Title: NADH dehydrogenase (ubiquinone) Fe-S protein 6 (Ndufs6l1) in Rattus norvegicus

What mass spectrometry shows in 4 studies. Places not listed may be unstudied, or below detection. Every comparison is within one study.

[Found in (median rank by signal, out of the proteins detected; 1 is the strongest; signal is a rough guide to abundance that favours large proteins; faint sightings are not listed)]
  frontal cortex — #680 of 4800 (1 study)
  skeletal muscle — #630 of 3400 (1 study)
  kidney — #1100 of 3800 (2 studies, 700 to 1500)
  testis — #2200 of 5600 (1 study)
  lung — #2900 of 5100 (1 study)

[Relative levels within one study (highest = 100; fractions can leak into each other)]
  kidney 100, skeletal muscle 85, testis 18, lung 10

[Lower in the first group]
  angiotumoroid (tumor cells plus microvascular fragments) vs tumor cell spheroid, in angiotumoroids of primary rat breast tumor cells co-cultured with adipose-derived microvascular fragments in low-attachment culture vs spheroids of primary rat breast tumor cells grown in low-attachment culture: quantified only in Tumor spheroid (n=4)

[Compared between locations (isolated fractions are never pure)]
  lung vs kidney, in Rattus norvegicus: 10× lower (n=4)
  testis vs kidney, in Rattus norvegicus: 5.5× lower (n=4)